== Bacillus subtilis Probable NADH-dependent butanol dehydrogenase 2 (yugK) ==

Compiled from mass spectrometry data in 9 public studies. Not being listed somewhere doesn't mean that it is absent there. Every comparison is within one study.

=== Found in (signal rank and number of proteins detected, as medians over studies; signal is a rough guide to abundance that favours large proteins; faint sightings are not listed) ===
- spores and germinating cells — no. 210 of 1500 (1 study)
- cultured cells — no. 410 of 1700 (6 studies, 280 to 810)
- spores — no. 500 of 1300 (1 study)
- pellicle biofilm — no. 810 of 2500 (1 study)

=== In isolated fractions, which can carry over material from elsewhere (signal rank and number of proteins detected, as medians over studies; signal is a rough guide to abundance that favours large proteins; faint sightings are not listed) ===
- cultured cells, soluble fraction — no. 220 of 1700 (1 study)